**NMRAL1 – NmrA-like family domain-containing protein 1 in Macaca mulatta [F7D894]**

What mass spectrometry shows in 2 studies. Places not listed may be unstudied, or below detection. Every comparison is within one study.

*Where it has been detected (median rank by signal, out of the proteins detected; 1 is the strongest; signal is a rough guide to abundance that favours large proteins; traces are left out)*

  ovary | rank 940 of 4400 (1 study)
  stomach | rank 1200 of 6600 (1 study)
  liver | rank 1100 of 4900 (1 study)
  supramarginal gyrus | rank 1200 of 6200 (1 study)
  kidney | rank 1300 of 5900 (1 study)
  thyroid gland | rank 1200 of 5000 (1 study)
  hippocampus | rank 1400 of 5800 (1 study)
  pituitary gland | rank 1600 of 7200 (1 study)
  superior temporal gyrus | rank 1400 of 6000 (1 study)
  aortic arch | rank 1300 of 4800 (1 study)
  carotid artery | rank 1300 of 4500 (1 study)
  lung | rank 1600 of 6200 (1 study)
  cecum | rank 1700 of 6500 (1 study)
  pancreas | rank 1500 of 5300 (1 study)
  frontal pole | rank 1600 of 6000 (1 study)
  adrenal gland | rank 1800 of 7100 (1 study)
  femoral artery | rank 1400 of 3500 (1 study)
  primary visual cortex | rank 840 of 1200 (1 study)
  skin of back | rank 1800 of 5300 (1 study)
  thymus | rank 2100 of 6800 (1 study)
  hypothalamus | rank 2000 of 6100 (1 study)
  duodenum | rank 1900 of 5900 (1 study)
  spleen | rank 2400 of 6400 (1 study)
  fallopian tube | rank 2700 of 6400 (1 study)
  uterus | rank 2400 of 4800 (1 study)
  heart | rank 2200 of 3300 (1 study)
  facial skin | rank 2300 of 3400 (1 study)
  ileocecum | rank 3100 of 5300 (1 study)